# Sus scrofa Sus scrofa bromodomain containing 2 (BRD2), mRNA. (BRD2)

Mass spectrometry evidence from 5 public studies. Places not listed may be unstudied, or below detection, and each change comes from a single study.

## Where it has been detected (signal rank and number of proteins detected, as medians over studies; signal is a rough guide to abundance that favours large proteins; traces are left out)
• left atrium: no. 970 of 5200 (1 study)
• left ventricle: no. 1100 of 5000 (1 study)
• right ventricle: no. 1200 of 5000 (1 study)
• right atrium: no. 1800 of 5200 (1 study)
• granulosa cells: no. 2200 of 4300 (1 study)
• pancreatic ductal organoids: no. 4000 of 8300 (1 study)
• pancreas: no. 4400 of 6500 (2 studies, 4200 to 4600)